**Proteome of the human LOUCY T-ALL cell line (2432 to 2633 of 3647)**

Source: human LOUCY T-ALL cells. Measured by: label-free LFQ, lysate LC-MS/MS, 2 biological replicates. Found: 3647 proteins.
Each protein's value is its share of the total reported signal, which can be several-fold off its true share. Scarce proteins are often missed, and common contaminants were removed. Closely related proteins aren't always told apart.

2432. HMBS Porphobilinogen deaminase	19 ppm
2433. NUP37 Nucleoporin Nup37	19 ppm
2434. BIN2 Bridging integrator 2	19 ppm
2435. SPAG7 Sperm-associated antigen 7	19 ppm
2436. ACOT9 Acyl-coenzyme A thioesterase 9, mitochondrial	18 ppm
2437. RSBN1 Lysine-specific demethylase 9	18 ppm
2438. DLG1/DLG2 Disks large homolog 1	18 ppm
2439. HIP1R Huntingtin-interacting protein 1-related protein	18 ppm
2440. LIMK2 LIM domain kinase 2	18 ppm
2441. TBC1D5 TBC1 domain family member 5	18 ppm
2442. WDFY1 WD repeat and FYVE domain-containing protein 1	18 ppm
2443. TTC4 Tetratricopeptide repeat protein 4	18 ppm
2444. GOLGB1 Golgin subfamily B member 1	18 ppm
2445. DUSP12 Dual specificity protein phosphatase 12	18 ppm
2446. PIK3R4 Phosphoinositide 3-kinase regulatory subunit 4	18 ppm
2447. REPS1/REPS2 RalBP1-associated Eps domain-containing protein 1	18 ppm
2448. STRN4 Striatin-4	18 ppm
2449. CDCA8 Borealin	18 ppm
2450. CIP2A Protein CIP2A	18 ppm
2451. ZNF428 Zinc finger protein 428	18 ppm
2452. STRN3 Striatin-3	18 ppm
2453. MRPL4 Large ribosomal subunit protein uL4m	18 ppm
2454. PIGS GPI-anchor transamidase component PIGS	18 ppm
2455. ASCC3 Activating signal cointegrator 1 complex subunit 3	18 ppm
2456. CIT Citron Rho-interacting kinase	18 ppm
2457. ISY1 Pre-mRNA-splicing factor ISY1 homolog	18 ppm
2458. ARHGAP30/ARHGAP32/ARHGAP31 Rho GTPase-activating protein 30	18 ppm
2459. USP22/USP27X/USP51 Ubiquitin carboxyl-terminal hydrolase 22	18 ppm
2460. COA7 Cytochrome c oxidase assembly factor 7	18 ppm
2461. POLA2 DNA polymerase alpha subunit B	18 ppm
2462. ARPP19 cAMP-regulated phosphoprotein 19	18 ppm
2463. GTF2A1 Transcription initiation factor IIA subunit 1	18 ppm
2464. SUMF2 Inactive C-alpha-formylglycine-generating enzyme 2	18 ppm
2465. PM20D2 Xaa-Arg dipeptidase	18 ppm
2466. TOE1 Target of EGR1 protein 1	18 ppm
2467. LSM14B Protein LSM14 homolog B	18 ppm
2468. LARP7 La-related protein 7	18 ppm
2469. CHEK2 Serine/threonine-protein kinase Chk2	18 ppm
2470. RNGTT mRNA-capping enzyme	18 ppm
2471. ASF1B Histone chaperone ASF1B	18 ppm
2472. TBK1 Serine/threonine-protein kinase TBK1	18 ppm
2473. RALA Ras-related protein Ral-A	18 ppm
2474. ZC3HC1 Zinc finger C3HC-type protein 1	18 ppm
2475. NKRF NF-kappa-B-repressing factor	18 ppm
2476. C12orf57 Protein C10	18 ppm
2477. TRIP6 Thyroid receptor-interacting protein 6	18 ppm
2478. DGKA Diacylglycerol kinase alpha	18 ppm
2479. TFIP11 Tuftelin-interacting protein 11	18 ppm
2480. ABHD17B Alpha/beta hydrolase domain-containing protein 17B	18 ppm
2481. IRGQ Immunity-related GTPase family Q protein	18 ppm
2482. UBE2Z Ubiquitin-conjugating enzyme E2 Z	17 ppm
2483. PALLD/MYPN Palladin	17 ppm
2484. RP2 Protein XRP2	17 ppm
2485. SPC25 Kinetochore protein Spc25	17 ppm
2486. NUSAP1 Nucleolar and spindle-associated protein 1	17 ppm
2487. QTRT2 Queuine tRNA-ribosyltransferase accessory subunit 2	17 ppm
2488. MED20 Mediator of RNA polymerase II transcription subunit 20	17 ppm
2489. GEMIN5 Gem-associated protein 5	17 ppm
2490. NADSYN1 Glutamine-dependent NAD(+) synthetase	17 ppm
2491. RAB1A Ras-related protein Rab-1A	17 ppm
2492. ZNF638 Zinc finger protein 638	17 ppm
2493. BABAM1 BRISC and BRCA1-A complex member 1	17 ppm
2494. SLC25A20 Mitochondrial carnitine/acylcarnitine carrier protein	17 ppm
2495. CTSW Cathepsin W	17 ppm
2496. ACAP2 Arf-GAP with coiled-coil, ANK repeat and PH domain-containing protein 2	17 ppm
2497. TMEM43 Transmembrane protein 43	17 ppm
2498. BAZ1A Bromodomain adjacent to zinc finger domain protein 1A	17 ppm
2499. TNIK TRAF2 and NCK-interacting protein kinase	17 ppm
2500. SAMSN1/SASH1 SAM domain-containing protein SAMSN-1	17 ppm
2501. THOC7 THO complex subunit 7	17 ppm
2502. PARN Poly(A)-specific ribonuclease PARN	17 ppm
2503. MTX2 Metaxin-2	17 ppm
2504. PANK4 4'-phosphopantetheine phosphatase	17 ppm
2505. FAM162A Protein FAM162A	17 ppm
2506. RMDN1 Regulator of microtubule dynamics protein 1	17 ppm
2507. TIMM10 Mitochondrial import inner membrane translocase subunit Tim10	17 ppm
2508. UAP1 UDP-N-acetylhexosamine pyrophosphorylase	17 ppm
2509. COMMD8 COMM domain-containing protein 8	17 ppm
2510. ORMDL3/ORMDL1 ORM1-like protein 3	17 ppm
2511. NCAPD3 Condensin-2 complex subunit D3	17 ppm
2512. SLC7A1/SLC7A2 High affinity cationic amino acid transporter 1	17 ppm
2513. SRA1 Steroid receptor RNA activator 1	17 ppm
2514. SIPA1 Signal-induced proliferation-associated protein 1	17 ppm
2515. DOHH Deoxyhypusine hydroxylase	17 ppm
2516. INF2 Inverted formin-2	17 ppm
2517. HAGH Hydroxyacylglutathione hydrolase, mitochondrial	17 ppm
2518. KPNA6 Importin subunit alpha-7	17 ppm
2519. NTMT1 N-terminal Xaa-Pro-Lys N-methyltransferase 1	17 ppm
2520. LPP Lipoma-preferred partner	17 ppm
2521. SNX27 Sorting nexin-27	17 ppm
2522. TUBGCP2 Gamma-tubulin complex component 2	17 ppm
2523. GNS N-acetylglucosamine-6-sulfatase	17 ppm
2524. DDX27 Probable ATP-dependent RNA helicase DDX27	17 ppm
2525. MOGS Mannosyl-oligosaccharide glucosidase	17 ppm
2526. LARS2 Leucine--tRNA ligase, mitochondrial	17 ppm
2527. MRFAP1 MORF4 family-associated protein 1	17 ppm
2528. MRPS7 Small ribosomal subunit protein uS7m	17 ppm
2529. PALS2 Protein PALS2	16 ppm
2530. XRCC4 DNA repair protein XRCC4	16 ppm
2531. NIPBL Nipped-B-like protein	16 ppm
2532. RBMS1/RBMS3 RNA-binding motif, single-stranded-interacting protein 1	16 ppm
2533. RBM42 RNA-binding protein 42	16 ppm
2534. POLD3 DNA polymerase delta subunit 3	16 ppm
2535. UBR5 E3 ubiquitin-protein ligase UBR5	16 ppm
2536. PNKP Bifunctional polynucleotide phosphatase/kinase	16 ppm
2537. PUM2 Pumilio homolog 2	16 ppm
2538. ACADSB Short/branched chain specific acyl-CoA dehydrogenase, mitochondrial	16 ppm
2539. PTPRF Receptor-type tyrosine-protein phosphatase F	16 ppm
2540. CASP7 Caspase-7	16 ppm
2541. RIMOC1 RAB7A-interacting MON1-CCZ1 complex subunit 1	16 ppm
2542. DARS2 Aspartate--tRNA ligase, mitochondrial	16 ppm
2543. ELP2 Elongator complex protein 2	16 ppm
2544. GTF3C2 General transcription factor 3C polypeptide 2	16 ppm
2545. NIFK MKI67 FHA domain-interacting nucleolar phosphoprotein	16 ppm
2546. NMD3 60S ribosomal export protein NMD3	16 ppm
2547. EXOSC9 Exosome complex component RRP45	16 ppm
2548. PAG1 Phosphoprotein associated with glycosphingolipid-enriched microdomains 1	16 ppm
2549. AARS2 Alanine--tRNA ligase, mitochondrial	16 ppm
2550. NBAS NBAS subunit of NRZ tethering complex	16 ppm
2551. CARMIL2 Capping protein, Arp2/3 and myosin-I linker protein 2	16 ppm
2552. SZRD1 SUZ RNA-binding domain-containing	16 ppm
2553. ITGA5 Integrin alpha-5	16 ppm
2554. ADPGK ADP-dependent glucokinase	16 ppm
2555. ASMTL Probable bifunctional dTTP/UTP pyrophosphatase/methyltransferase protein	16 ppm
2556. TEX10 Testis-expressed protein 10	16 ppm
2557. DHX8 ATP-dependent RNA helicase DHX8	16 ppm
2558. PDCL Phosducin-like protein	16 ppm
2559. RTCA RNA 3'-terminal phosphate cyclase	16 ppm
2560. USP48 Ubiquitin carboxyl-terminal hydrolase 48	16 ppm
2561. F11R Junctional adhesion molecule A	16 ppm
2562. HMGCL Hydroxymethylglutaryl-CoA lyase, mitochondrial	16 ppm
2563. CTNNA1/CTNNA2/CTNNA3 Catenin alpha-1	16 ppm
2564. NUDCD2 NudC domain-containing protein 2	16 ppm
2565. ITGAL Integrin alpha-L	16 ppm
2566. BRIX1 Ribosome biogenesis protein BRX1 homolog	16 ppm
2567. GNE Bifunctional UDP-N-acetylglucosamine 2-epimerase/N-acetylmannosamine kinase	16 ppm
2568. OSBPL9 Oxysterol-binding protein-related protein 9	16 ppm
2569. NOL11 Nucleolar protein 11	16 ppm
2570. TMT1A Thiol S-methyltransferase TMT1A	16 ppm
2571. NELFB Negative elongation factor B	16 ppm
2572. COIL Coilin	16 ppm
2573. DHX16 Pre-mRNA-splicing factor ATP-dependent RNA helicase DHX16	16 ppm
2574. UQCRFS1/UQCRFS1P1 Cytochrome b-c1 complex subunit Rieske, mitochondrial	16 ppm
2575. BTAF1 TATA-binding protein-associated factor 172	16 ppm
2576. RACGAP1 Rac GTPase-activating protein 1	15 ppm
2577. RABEP1 Rab GTPase-binding effector protein 1	15 ppm
2578. SCD Stearoyl-CoA desaturase	15 ppm
2579. CTDP1 RNA polymerase II subunit A C-terminal domain phosphatase	15 ppm
2580. RBMX2 RNA-binding motif protein, X-linked 2	15 ppm
2581. ANKRD28 Serine/threonine-protein phosphatase 6 regulatory ankyrin repeat subunit A	15 ppm
2582. GPD1L Glycerol-3-phosphate dehydrogenase 1-like protein	15 ppm
2583. MLH1 DNA mismatch repair protein Mlh1	15 ppm
2584. EMD Emerin	15 ppm
2585. RPAIN RPA-interacting protein	15 ppm
2586. NUDT19 Acyl-coenzyme A diphosphatase NUDT19	15 ppm
2587. CCDC12 Coiled-coil domain-containing protein 12	15 ppm
2588. TCF12/TCF4 Transcription factor 12	15 ppm
2589. HGS Hepatocyte growth factor-regulated tyrosine kinase substrate	15 ppm
2590. GINS4 DNA replication complex GINS protein SLD5	15 ppm
2591. ANAPC7 Anaphase-promoting complex subunit 7	15 ppm
2592. POR NADPH--cytochrome P450 reductase	15 ppm
2593. BCL7A/BCL7B B-cell CLL/lymphoma 7 protein family member A	15 ppm
2594. KNTC1 Kinetochore-associated protein 1	15 ppm
2595. HGH1 Protein HGH1 homolog	15 ppm
2596. PGRMC2 Membrane-associated progesterone receptor component 2	15 ppm
2597. SRPK2 SRSF protein kinase 2	15 ppm
2598. USP3 Ubiquitin carboxyl-terminal hydrolase 3	15 ppm
2599. PDE7A High affinity 3',5'-cyclic-AMP phosphodiesterase 7A	15 ppm
2600. DHODH Dihydroorotate dehydrogenase (quinone), mitochondrial	15 ppm
2601. DPP9 Dipeptidyl peptidase 9	15 ppm
2602. MORC3 MORC family CW-type zinc finger protein 3	15 ppm
2603. RMND5A E3 ubiquitin-protein transferase RMND5A	15 ppm
2604. PHPT1 14 kDa phosphohistidine phosphatase	15 ppm
2605. NDUFS7 NADH dehydrogenase [ubiquinone] iron-sulfur protein 7, mitochondrial	15 ppm
2606. NDUFS6 NADH dehydrogenase [ubiquinone] iron-sulfur protein 6, mitochondrial	15 ppm
2607. YTHDF1 YTH domain-containing family protein 1	15 ppm
2608. RPP30 Ribonuclease P protein subunit p30	15 ppm
2609. SLC29A1 Equilibrative nucleoside transporter 1	15 ppm
2610. TACC1 Transforming acidic coiled-coil-containing protein 1	15 ppm
2611. IRF2BP1 Interferon regulatory factor 2-binding protein 1	15 ppm
2612. PUS1 Pseudouridylate synthase 1 homolog	15 ppm
2613. TNPO2 Transportin-2	15 ppm
2614. GNPNAT1 Glucosamine 6-phosphate N-acetyltransferase	15 ppm
2615. TRIM65 E3 ubiquitin-protein ligase TRIM65	15 ppm
2616. RBM7 RNA-binding protein 7	15 ppm
2617. FIBP Acidic fibroblast growth factor intracellular-binding protein	15 ppm
2618. DDI2/DDI1 Protein DDI1 homolog 2	15 ppm
2619. UTP18 U3 small nucleolar RNA-associated protein 18 homolog	15 ppm
2620. TIMP1 Metalloproteinase inhibitor 1	15 ppm
2621. NCSTN Nicastrin	15 ppm
2622. MEAF6 Chromatin modification-related protein MEAF6	14 ppm
2623. PPP2R5C Serine/threonine-protein phosphatase 2A 56 kDa regulatory subunit gamma isoform	14 ppm
2624. QTRT1 Queuine tRNA-ribosyltransferase catalytic subunit 1	14 ppm
2625. WDR36 WD repeat-containing protein 36	14 ppm
2626. HERC4 Probable E3 ubiquitin-protein ligase HERC4	14 ppm
2627. LCMT1 Leucine carboxyl methyltransferase 1	14 ppm
2628. DYNLT3 Dynein light chain Tctex-type 3	14 ppm
2629. PPCS Phosphopantothenate--cysteine ligase	14 ppm
2630. C9orf78 Splicing factor C9orf78	14 ppm
2631. RAB5B Ras-related protein Rab-5B	14 ppm
2632. PI4KA/PI4KAP2 Phosphatidylinositol 4-kinase alpha	14 ppm
2633. ANKMY2 Ankyrin repeat and MYND domain-containing protein 2	14 ppm